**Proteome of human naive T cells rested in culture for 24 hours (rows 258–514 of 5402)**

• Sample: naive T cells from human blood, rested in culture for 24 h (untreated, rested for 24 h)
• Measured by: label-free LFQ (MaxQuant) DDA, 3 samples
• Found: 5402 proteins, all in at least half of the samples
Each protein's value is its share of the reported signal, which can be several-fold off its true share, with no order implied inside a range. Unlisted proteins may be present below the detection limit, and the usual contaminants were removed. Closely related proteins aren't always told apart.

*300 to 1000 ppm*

| gene | name |
| --- | --- |
| ABHD14B | Putative protein-lysine deacylase ABHD14B |
| ACAT1 | Acetyl-CoA acetyltransferase, mitochondrial |
| ACIN1 | Apoptotic chromatin condensation inducer in the nucleus |
| ACTBL2 | Beta-actin-like protein 2 |
| ACTN4 | Alpha-actinin-4 |
| ADAR | Double-stranded RNA-specific adenosine deaminase |
| ADD1 | Alpha-adducin |
| AHCY | Adenosylhomocysteinase |
| AK2 | Adenylate kinase 2, mitochondrial |
| ALDOC | Fructose-bisphosphate aldolase C |
| ALYREF | THO complex subunit 4 |
| ANP32B | Acidic leucine-rich nuclear phosphoprotein 32 family member B |
| ANXA2/ANXA2P2 | Annexin A2 |
| ANXA5 | Annexin A5 |
| ANXA7 | Annexin A7 |
| AP2B1 | AP-2 complex subunit beta |
| API5 | Apoptosis inhibitor 5 |
| APOC2 | Apolipoprotein C-II |
| ARF3/ARF1 | ADP-ribosylation factor 3 |
| ARPC1B | Actin-related protein 2/3 complex subunit 1B |
| ARPC3 | Actin-related protein 2/3 complex subunit 3 |
| ARPC5 | Actin-related protein 2/3 complex subunit 5 |
| ATP5PO | ATP synthase peripheral stalk subunit OSCP, mitochondrial |
| B2M | Beta-2-microglobulin |
| C1QBP | Complement component 1 Q subcomponent-binding protein, mitochondrial |
| CANX | Calnexin |
| CAPN1 | Calpain-1 catalytic subunit |
| CAPNS1 | Calpain small subunit 1 |
| CAPZA2 | F-actin-capping protein subunit alpha-2 |
| CBR1 | Carbonyl reductase [NADPH] 1 |
| CBX3 | Chromobox protein homolog 3 |
| CCAR2 | Cell cycle and apoptosis regulator protein 2 |
| CDC42 | Cell division control protein 42 homolog |
| CNDP2 | Cytosolic non-specific dipeptidase |
| CNN2 | Calponin-2 |
| COPA | Coatomer subunit alpha |
| COPB1 | Coatomer subunit beta |
| COPG1 | Coatomer subunit gamma-1 |
| COX5A | Cytochrome c oxidase subunit 5A, mitochondrial |
| CRIP1 | Cysteine-rich protein 1 |
| CRLF3 | Cytokine receptor-like factor 3 |
| CS | Citrate synthase, mitochondrial |
| CSK | Tyrosine-protein kinase CSK |
| CYRIB | CYFIP-related Rac1 interactor B |
| DARS1 | Aspartate--tRNA ligase, cytoplasmic |
| DBI | Acyl-CoA-binding protein |
| DBNL | Drebrin-like protein |
| DCXR | L-xylulose reductase |
| DDB1 | DNA damage-binding protein 1 |
| DDX3X | ATP-dependent RNA helicase DDX3X |
| DDX5 | Probable ATP-dependent RNA helicase DDX5 |
| DECR1 | 2,4-dienoyl-CoA reductase [(3E)-enoyl-CoA-producing], mitochondrial |
| DEK | Protein DEK |
| DKC1 | H/ACA ribonucleoprotein complex subunit DKC1 |
| DLST | Dihydrolipoyllysine-residue succinyltransferase component of 2-oxoglutarate dehydrogenase complex, mitochondrial |
| DNM2 | Dynamin-2 |
| DNPEP | Aspartyl aminopeptidase |
| DOCK2 | Dedicator of cytokinesis protein 2 |
| DOCK8 | Dedicator of cytokinesis protein 8 |
| DYNLL2 | Dynein light chain 2, cytoplasmic |
| ECHS1 | Enoyl-CoA hydratase, mitochondrial |
| EEF1D | Elongation factor 1-delta |
| EFTUD2 | 116 kDa U5 small nuclear ribonucleoprotein component |
| EHD1 | EH domain-containing protein 1 |
| EIF2S1 | Eukaryotic translation initiation factor 2 subunit 1 |
| EIF3A | Eukaryotic translation initiation factor 3 subunit A |
| EIF3L | Eukaryotic translation initiation factor 3 subunit L |
| EIF4A3 | Eukaryotic initiation factor 4A-III |
| ELAVL1 | ELAV-like protein 1 |
| EPB41 | Protein 4.1 |
| EPRS1 | Bifunctional glutamate/proline--tRNA ligase |
| ERH | Enhancer of rudimentary homolog |
| ESD | S-formylglutathione hydrolase |
| ESYT1 | Extended synaptotagmin-1 |
| ETFA | Electron transfer flavoprotein subunit alpha, mitochondrial |
| FARSB | Phenylalanine--tRNA ligase beta subunit |
| FLNB | Filamin-B |
| FMNL1 | Formin-like protein 1 |
| FYB1 | FYN-binding protein 1 |
| G6PD | Glucose-6-phosphate 1-dehydrogenase |
| GCN1 | Stalled ribosome sensor GCN1 |
| GIMAP1 | GTPase IMAP family member 1 |
| GLOD4 |  |
| GLRX | Glutaredoxin-1 |
| GMFG | Glia maturation factor gamma |
| GNB1 | Guanine nucleotide-binding protein G(I)/G(S)/G(T) subunit beta-1 |
| GSN | Gelsolin |
| GSR | Glutathione reductase, mitochondrial |
| GSTK1 | Glutathione S-transferase kappa 1 |
| H1-2 | Histone H1.2 |
| H3-7 | Histone H3-7 |
| H3C15 | Histone H3.2 |
| HADH | Hydroxyacyl-coenzyme A dehydrogenase, mitochondrial |
| HADHA | Trifunctional enzyme subunit alpha, mitochondrial |
| HADHB | Trifunctional enzyme subunit beta, mitochondrial |
| HCFC1 | Host cell factor 1 |
| HDGF | Hepatoma-derived growth factor |
| HNRNPH3 | Heterogeneous nuclear ribonucleoprotein H3 |
| HNRNPUL1 | Heterogeneous nuclear ribonucleoprotein U-like protein 1 |
| HSP90B1 | Endoplasmin |
| HSPE1 | 10 kDa heat shock protein, mitochondrial |
| IARS2 | Isoleucine--tRNA ligase, mitochondrial |
| IFI16 | Gamma-interferon-inducible protein 16 |
| IGHG3 | Immunoglobulin heavy constant gamma 3 |
| ILF2 | Interleukin enhancer-binding factor 2 |
| ITIH2 | Inter-alpha-trypsin inhibitor heavy chain H2 |
| KARS1 | Lysine--tRNA ligase |
| KHSRP | Far upstream element-binding protein 2 |
| LASP1 | LIM and SH3 domain protein 1 |
| LBR | Delta(14)-sterol reductase LBR |
| LUC7L2 | Putative RNA-binding protein Luc7-like 2 |
| MAPK1 | Mitogen-activated protein kinase 1 |
| MAPRE1 | Microtubule-associated protein RP/EB family member 1 |
| MOB4 | MOB-like protein phocein |
| MTPN | Myotrophin |
| MVP | Major vault protein |
| MYO1G | Unconventional myosin-Ig |
| NAP1L4 | Nucleosome assembly protein 1-like 4 |
| NHERF1 | Na(+)/H(+) exchange regulatory cofactor NHE-RF1 |
| NME2/NME2P1 | Nucleoside diphosphate kinase B |
| NNT | NAD(P) transhydrogenase, mitochondrial |
| NPEPPS | Puromycin-sensitive aminopeptidase |
| NUTF2 | Nuclear transport factor 2 |
| OGDH | 2-oxoglutarate dehydrogenase complex component E1 |
| OTUB1 | Ubiquitin thioesterase OTUB1 |
| P4HB | Protein disulfide-isomerase |
| PABPC1/PABPC3 | Polyadenylate-binding protein 1 |
| PCBP2 | Poly(rC) binding protein 2 |
| PDCD4 | Programmed cell death protein 4 |
| PDS5A | Sister chromatid cohesion protein PDS5 homolog A |
| PFKL | ATP-dependent 6-phosphofructokinase, liver type |
| PGD | 6-phosphogluconate dehydrogenase, decarboxylating |
| PHB2 | Prohibitin-2 |
| PPA1 | Inorganic pyrophosphatase |
| PPA2 | Inorganic pyrophosphatase 2, mitochondrial |
| PPIB | Peptidyl-prolyl cis-trans isomerase B |
| PRDX3 | Thioredoxin-dependent peroxide reductase, mitochondrial |
| PRKCA | Protein kinase C alpha type |
| PRPF19 | Pre-mRNA-processing factor 19 |
| PRPS1 | Ribose-phosphate pyrophosphokinase 1 |
| PSIP1 | PC4 and SFRS1-interacting protein |
| PSMA1 | Proteasome subunit alpha type-1 |
| PSMA2 | Proteasome subunit alpha type-2 |
| PSMA3 | Proteasome subunit alpha type-3 |
| PSMA5 | Proteasome subunit alpha type-5 |
| PSMA6 | Proteasome subunit alpha type-6 |
| PSMA7 | Proteasome subunit alpha type-7 |
| PSMB1 | Proteasome subunit beta type-1 |
| PSMB2 | Proteasome subunit beta type-2 |
| PSMB8 | Proteasome subunit beta type-8 |
| PSMD1 | 26S proteasome non-ATPase regulatory subunit 1 |
| PSMD11 | 26S proteasome non-ATPase regulatory subunit 11 |
| PSMD2 | 26S proteasome non-ATPase regulatory subunit 2 |
| PTGES3 | Prostaglandin E synthase 3 |
| PTMA | Prothymosin alpha |
| PYGB | Glycogen phosphorylase, brain form |
| RANBP2 | E3 SUMO-protein ligase RanBP2 |
| RAP1B/RAP1BL | Ras-related protein Rap-1b |
| RBBP4 | Histone-binding protein RBBP4 |
| RBM14 | RNA-binding protein 14 |
| RBMX | RNA-binding motif protein, X chromosome |
| RCC2 | Protein RCC2 |
| RNF213 | E3 ubiquitin-protein ligase RNF213 |
| RPA1 | Replication protein A 70 kDa DNA-binding subunit |
| RPL10A | Large ribosomal subunit protein uL1 |
| RPL11 | Large ribosomal subunit protein uL5 |
| RPL12 | Large ribosomal subunit protein uL11 |
| RPL13A | Large ribosomal subunit protein uL13 |
| RPL14 | Large ribosomal subunit protein eL14 |
| RPL15 | Large ribosomal subunit protein eL15 |
| RPL17 | Large ribosomal subunit protein uL22 |
| RPL18A | Large ribosomal subunit protein eL20 |
| RPL19 | Large ribosomal subunit protein eL19 |
| RPL21 | Large ribosomal subunit protein eL21 |
| RPL22 | Large ribosomal subunit protein eL22 |
| RPL23 | Large ribosomal subunit protein uL14 |
| RPL23A | Large ribosomal subunit protein uL23 |
| RPL24 | Large ribosomal subunit protein eL24 |
| RPL26 | Large ribosomal subunit protein uL24 |
| RPL27 | Large ribosomal subunit protein eL27 |
| RPL27A | Large ribosomal subunit protein uL15 |
| RPL28 | Large ribosomal subunit protein eL28 |
| RPL30 | Large ribosomal subunit protein eL30 |
| RPL32 | Large ribosomal subunit protein eL32 |
| RPL36 | Large ribosomal subunit protein eL36 |
| RPL9 | Large ribosomal subunit protein uL6 |
| RPN1 | Dolichyl-diphosphooligosaccharide--protein glycosyltransferase subunit 1 |
| RPS14 | Small ribosomal subunit protein uS11 |
| RPS15 | Small ribosomal subunit protein uS19 |
| RPS15A | Small ribosomal subunit protein uS8 |
| RPS19 | Small ribosomal subunit protein eS19 |
| RPS20 | Small ribosomal subunit protein uS10 |
| RPS25 | Small ribosomal subunit protein eS25 |
| RPS6 | Small ribosomal subunit protein eS6 |
| RPS6KA3 | Ribosomal protein S6 kinase alpha-3 |
| RTCB | RNA-splicing ligase RtcB homolog |
| RTRAF | RNA transcription, translation and transport factor protein |
| RUVBL1 | RuvB-like 1 |
| S100A11 | Protein S100-A11 |
| S100A4 | Protein S100-A4 |
| SAE1 | SUMO-activating enzyme subunit 1 |
| SARS1 | Serine--tRNA ligase, cytoplasmic |
| SART3 | Spliceosome associated factor 3, U4/U6 recycling protein |
| SEPTIN2 | Septin-2 |
| SERBP1 | SERPINE1 mRNA-binding protein 1 |
| SF3A1 | Splicing factor 3A subunit 1 |
| SF3B2 | Splicing factor 3B subunit 2 |
| SFXN1 | Sideroflexin-1 |
| SH3BGRL3 | SH3 domain-binding glutamic acid-rich-like protein 3 |
| SH3KBP1 | SH3 domain-containing kinase-binding protein 1 |
| SLC25A3 | Solute carrier family 25 member 3 |
| SLC25A6 | ADP/ATP translocase 3 |
| SMC1A | Structural maintenance of chromosomes protein 1A |
| SMC3 | Structural maintenance of chromosomes protein 3 |
| SMCHD1 | Structural maintenance of chromosomes flexible hinge domain-containing protein 1 |
| SND1 | Staphylococcal nuclease domain-containing protein 1 |
| SNRPB/SNRPN | Small nuclear ribonucleoprotein-associated proteins B and B' |
| SNRPD1 | Small nuclear ribonucleoprotein Sm D1 |
| SNRPD2 | Small nuclear ribonucleoprotein Sm D2 |
| SNU13 | NHP2-like protein 1 |
| SRP14 | Signal recognition particle 14 kDa protein |
| SRP9 | Signal recognition particle 9 kDa protein |
| SRSF1 | Serine/arginine-rich splicing factor 1 |
| SRSF2 | Serine/arginine-rich splicing factor 2 |
| SRSF7 | Serine/arginine-rich splicing factor 7 |
| ST13/ST13P4 | Hsc70-interacting protein |
| STAT1 | Signal transducer and activator of transcription 1-alpha/beta |
| STAT5B | Signal transducer and activator of transcription 5B |
| STK4 | Serine/threonine-protein kinase 4 |
| SUCLG2 | Succinate--CoA ligase [GDP-forming] subunit beta, mitochondrial |
| SUN2 | SUN domain-containing protein 2 |
| SUPT16H | FACT complex subunit SPT16 |
| SYNCRIP | Heterogeneous nuclear ribonucleoprotein Q |
| TAF15 | TATA-binding protein-associated factor 2N |
| THUMPD1 | THUMP domain-containing protein 1 |
| TPP2 | Tripeptidyl-peptidase 2 |
| TPR | Nucleoprotein TPR |
| TSN | Translin |
| TUBA4A | Tubulin alpha-4A chain |
| TXN | Thioredoxin |
| U2AF2 | Splicing factor U2AF 65 kDa subunit |
| UBA2 | SUMO-activating enzyme subunit 2 |
| UBA6 | Ubiquitin-like modifier-activating enzyme 6 |
| UBE2I | SUMO-conjugating enzyme UBC9 |
| UBE2V1 | Ubiquitin-conjugating enzyme E2 variant 1 |
| UBTF | Nucleolar transcription factor 1 |
| UGP2 | UTP--glucose-1-phosphate uridylyltransferase |
| UQCRC1 | Cytochrome b-c1 complex subunit 1, mitochondrial |
| UQCRC2 | Cytochrome b-c1 complex subunit 2, mitochondrial |
| USP5 | Ubiquitin carboxyl-terminal hydrolase 5 |
| USP7 | Ubiquitin carboxyl-terminal hydrolase 7 |
| XPO1 | Exportin-1 |
| YARS1 | Tyrosine--tRNA ligase, cytoplasmic |
| YWHAE | 14-3-3 protein epsilon |
| YWHAG | 14-3-3 protein gamma |
| YWHAQ | 14-3-3 protein theta |
| ZAP70 | Tyrosine-protein kinase ZAP-70 |